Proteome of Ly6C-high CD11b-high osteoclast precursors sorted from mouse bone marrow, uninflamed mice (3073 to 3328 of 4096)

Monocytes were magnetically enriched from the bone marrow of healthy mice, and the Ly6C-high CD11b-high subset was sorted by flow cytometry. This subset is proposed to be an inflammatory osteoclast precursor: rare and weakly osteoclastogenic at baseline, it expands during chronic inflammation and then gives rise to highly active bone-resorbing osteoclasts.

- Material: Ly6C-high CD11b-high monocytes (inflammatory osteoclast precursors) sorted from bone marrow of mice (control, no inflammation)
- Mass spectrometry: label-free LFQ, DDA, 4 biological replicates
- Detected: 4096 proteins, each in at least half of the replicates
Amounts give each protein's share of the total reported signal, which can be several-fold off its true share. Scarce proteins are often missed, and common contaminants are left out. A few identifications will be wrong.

3073. Ngp [11 ppm, found in 3 of 4]
3074. Nsdhl [11 ppm]
3075. Cdc23 [11 ppm]
3076. Pip4p2 [11 ppm, found in 3 of 4]
3077. Slc35b2 [11 ppm]
3078. Las1l [11 ppm]
3079. Nol10 [11 ppm, found in 3 of 4]
3080. Leo1 [11 ppm]
3081. Scarb1 [11 ppm, found in 3 of 4]
3082. Ppil4 [11 ppm]
3083. Actr10 [11 ppm]
3084. Get4 [11 ppm]
3085. Cdk13 [11 ppm]
3086. Trappc11 [11 ppm]
3087. Stxbp6 [11 ppm, found in 3 of 4]
3088. Wdr76 [11 ppm]
3089. Jarid2 [11 ppm]
3090. Cdk5 [11 ppm]
3091. Armc8 [11 ppm]
3092. Q6PIU9 (Uncharacterized protein FLJ45252 homolog) [11 ppm]
3093. Msl3 [11 ppm]
3094. Frmd8 [11 ppm]
3095. Surf6 [11 ppm]
3096. Bles03 [11 ppm]
3097. Ckm [11 ppm, found in 3 of 4]
3098. Inpp5f [11 ppm, found in 3 of 4]
3099. Clec10a [11 ppm]
3100. Spg11 [11 ppm]
3101. Cert1 [11 ppm]
3102. Abca9 [11 ppm]
3103. Cd74 [11 ppm]
3104. Acsl4 [11 ppm]
3105. Nagpa [11 ppm]
3106. Gaa [11 ppm]
3107. Zfr [11 ppm]
3108. Cdca2 [11 ppm, found in 2 of 4]
3109. Zranb2 [11 ppm, found in 3 of 4]
3110. Dennd4c [11 ppm]
3111. Skic3 [11 ppm]
3112. Srek1 [11 ppm, found in 3 of 4]
3113. Plekha1 [11 ppm, found in 2 of 4]
3114. Marchf5 [11 ppm]
3115. Hsdl2 [11 ppm]
3116. Exosc8 [11 ppm]
3117. Nup37 [11 ppm]
3118. Thoc3 [11 ppm]
3119. Mtx1 [11 ppm]
3120. Tubgcp2 [11 ppm]
3121. Brd7 [11 ppm]
3122. Ciao2a [11 ppm]
3123. P2rx7 [11 ppm]
3124. Mafg [11 ppm]
3125. Icam2 [11 ppm, found in 3 of 4]
3126. Dynll2 [11 ppm]
3127. Lyst [11 ppm]
3128. Mpdu1 [11 ppm]
3129. Pbk [11 ppm]
3130. Ndufb1 [11 ppm]
3131. Ppp3cb [11 ppm]
3132. Ythdf3 [11 ppm]
3133. Utp4 [11 ppm]
3134. Mrpl1 [11 ppm]
3135. Eif2b1 [11 ppm, found in 3 of 4]
3136. Atp6ap2 [11 ppm, found in 3 of 4]
3137. Prkdc [11 ppm]
3138. Mmgt1 [11 ppm, found in 3 of 4]
3139. Phip [11 ppm]
3140. Gbe1 [11 ppm]
3141. Wtap [11 ppm]
3142. Ifih1 [11 ppm]
3143. Lsm7 [11 ppm, found in 3 of 4]
3144. Oard1 [11 ppm]
3145. Tubgcp3 [11 ppm]
3146. Tamm41 [11 ppm]
3147. Nln [11 ppm]
3148. Commd3 [11 ppm]
3149. Chid1 [11 ppm]
3150. Dock1 [11 ppm]
3151. Kif22 [11 ppm]
3152. Golga3 [11 ppm]
3153. Mrps34 [11 ppm]
3154. Mta3 [11 ppm]
3155. Haus1 [11 ppm, found in 3 of 4]
3156. Dcakd [11 ppm]
3157. Ttf2 [11 ppm]
3158. Exoc4 [11 ppm]
3159. Pole3 [11 ppm]
3160. Golim4 [11 ppm]
3161. Tdrd7 [11 ppm]
3162. Apba1 [11 ppm]
3163. Znf787 [11 ppm]
3164. Scaf4 [11 ppm, found in 3 of 4]
3165. Czib [11 ppm]
3166. Mef2d [11 ppm, found in 3 of 4]
3167. Adissp [11 ppm]
3168. C1d [11 ppm, found in 3 of 4]
3169. Ppip5k2 [11 ppm]
3170. Ltn1 [11 ppm, found in 3 of 4]
3171. Exoc7 [11 ppm]
3172. Rabl6 [11 ppm]
3173. Rftn1 [11 ppm]
3174. Plcb2 [10 ppm]
3175. Rala [10 ppm]
3176. Znf830 [10 ppm, found in 3 of 4]
3177. Phf2 [10 ppm]
3178. Pam16 [10 ppm, found in 3 of 4]
3179. Igtp [10 ppm]
3180. Tubgcp4 [10 ppm, found in 3 of 4]
3181. Rrs1 [10 ppm]
3182. Pik3r2 [10 ppm]
3183. Riox1 [10 ppm, found in 3 of 4]
3184. Wls [10 ppm]
3185. Nudt4/Nudt11/Nudt10 [10 ppm]
3186. Rragc/Rragd [10 ppm]
3187. Gtf3c1 [10 ppm, found in 3 of 4]
3188. Abcd3 [10 ppm]
3189. Cdk19 [10 ppm]
3190. Mtch1 [10 ppm, found in 3 of 4]
3191. Nr3c1 [10 ppm]
3192. Nudcd3 [10 ppm]
3193. Polr2j [10 ppm]
3194. Usp24 [10 ppm]
3195. Sms [10 ppm]
3196. Zfp971 [10 ppm]
3197. Cyria [10 ppm, found in 3 of 4]
3198. Dcaf8 [10 ppm]
3199. Dok1 [10 ppm]
3200. Carm1 [10 ppm, found in 3 of 4]
3201. Dusp3 [10 ppm]
3202. Tex10 [10 ppm]
3203. Dnajb6 [10 ppm]
3204. Trps1 [10 ppm]
3205. Strip1 [10 ppm]
3206. Fech [10 ppm]
3207. Mrpl19 [10 ppm]
3208. Sike1 [10 ppm, found in 3 of 4]
3209. Mrpl13 [10 ppm]
3210. Prkar2a [10 ppm]
3211. Itgb3 [9.9 ppm]
3212. Sec24d [9.9 ppm]
3213. Poldip2 [9.9 ppm, found in 2 of 4]
3214. Kif1a [9.9 ppm, found in 3 of 4]
3215. Nubp1 [9.9 ppm]
3216. Tbc1d1 [9.9 ppm]
3217. Pts [9.8 ppm]
3218. Ccr2 [9.8 ppm]
3219. Abcc4 [9.8 ppm]
3220. Syap1 [9.8 ppm]
3221. Dhx34 [9.8 ppm, found in 3 of 4]
3222. Spc24 [9.8 ppm, found in 2 of 4]
3223. Yipf5 [9.8 ppm]
3224. Irf2bp1 [9.7 ppm, found in 3 of 4]
3225. Bod1l [9.7 ppm]
3226. Ifit3 [9.7 ppm]
3227. Trmt5 [9.6 ppm, found in 3 of 4]
3228. Smc6 [9.6 ppm]
3229. Acad8 [9.6 ppm]
3230. Srd5a3 [9.6 ppm]
3231. Unc119b [9.6 ppm]
3232. Gins3 [9.6 ppm]
3233. Rab43 [9.6 ppm]
3234. Nol9 [9.6 ppm]
3235. Dnttip1 [9.5 ppm]
3236. Ncbp3 [9.5 ppm]
3237. Prmt3 [9.5 ppm]
3238. Ddx54 [9.5 ppm]
3239. Cep250 [9.5 ppm]
3240. Nedd1 [9.5 ppm]
3241. Scly [9.5 ppm]
3242. Pdk3 [9.4 ppm, found in 3 of 4]
3243. Abitram [9.4 ppm, found in 3 of 4]
3244. Gng2 [9.4 ppm, found in 2 of 4]
3245. Ninj1 [9.4 ppm, found in 3 of 4]
3246. Mrpl41 [9.4 ppm]
3247. Vti1b [9.4 ppm]
3248. Malt1 [9.3 ppm]
3249. Yme1l1 [9.3 ppm]
3250. Ap1s2 [9.3 ppm, found in 3 of 4]
3251. Ints9 [9.3 ppm]
3252. Mrpl46 [9.3 ppm]
3253. Pex14 [9.3 ppm]
3254. Atp11b [9.3 ppm]
3255. Dpp4 [9.3 ppm, found in 3 of 4]
3256. Gcdh [9.3 ppm]
3257. Gid8 [9.3 ppm]
3258. Znf592 [9.3 ppm]
3259. Raf1 [9.3 ppm]
3260. Actr1b [9.2 ppm]
3261. Rbl1 [9.2 ppm, found in 3 of 4]
3262. Surf1 [9.2 ppm]
3263. Kntc1 [9.2 ppm]
3264. Atf7 [9.2 ppm]
3265. Mrps35 [9.2 ppm]
3266. Rbm4b/Rbm4 [9.2 ppm]
3267. Scrib [9.2 ppm]
3268. Wdr91 [9.2 ppm]
3269. Tdrd3 [9.1 ppm]
3270. Upf2 [9.1 ppm]
3271. Timeless [9.1 ppm]
3272. Slc35e1 [9.1 ppm]
3273. Tpx2 [9.1 ppm]
3274. Snx20 [9.1 ppm]
3275. Uba5 [9.1 ppm, found in 3 of 4]
3276. Akna [9.1 ppm]
3277. Calhm2 [9.1 ppm]
3278. Rbm5 [9.1 ppm]
3279. Tkfc [9 ppm]
3280. Ints5 [9 ppm]
3281. Hycc1 [9 ppm, found in 3 of 4]
3282. Patl1 [9 ppm]
3283. Vps37b [9 ppm]
3284. Fhod1 [9 ppm]
3285. Rwdd1 [9 ppm]
3286. Znf143 [9 ppm]
3287. Zbtb7a [9 ppm]
3288. Noc2l [9 ppm, found in 3 of 4]
3289. Pcif1 [9 ppm]
3290. Rcor1 [9 ppm]
3291. Map3k7 [8.9 ppm]
3292. Mocos [8.9 ppm]
3293. Polr2h [8.9 ppm]
3294. Ctu2 [8.9 ppm]
3295. Steap3 [8.9 ppm]
3296. Cpq [8.9 ppm]
3297. Pzp [8.9 ppm]
3298. Mvd [8.9 ppm]
3299. Epsti1 [8.9 ppm]
3300. Tbce [8.9 ppm, found in 3 of 4]
3301. Fuom [8.9 ppm]
3302. Prpf18 [8.8 ppm]
3303. Coq9 [8.8 ppm]
3304. H2-M3 [8.8 ppm, found in 3 of 4]
3305. Rchy1 [8.8 ppm, found in 3 of 4]
3306. Dohh [8.8 ppm]
3307. Ubr2 [8.8 ppm]
3308. Agl [8.8 ppm]
3309. Cbr1 [8.8 ppm]
3310. Alg2 [8.8 ppm]
3311. Gclc [8.8 ppm]
3312. Trim16 [8.8 ppm]
3313. Stard5 [8.8 ppm]
3314. Hs1bp3 [8.8 ppm]
3315. Dnaja3 [8.8 ppm]
3316. Gcc1 [8.7 ppm]
3317. Eif4e3 [8.7 ppm, found in 3 of 4]
3318. Gemin5 [8.7 ppm]
3319. Fam76a [8.7 ppm, found in 3 of 4]
3320. Wdr44 [8.7 ppm]
3321. Man2c1 [8.7 ppm]
3322. Mrps2 [8.7 ppm]
3323. Sirt2 [8.7 ppm]
3324. Gtf3c3 [8.7 ppm]
3325. Mrpl45 [8.7 ppm]
3326. Adar [8.6 ppm, found in 3 of 4]
3327. Ifngr1 [8.6 ppm]
3328. Zfp62 [8.6 ppm, found in 2 of 4]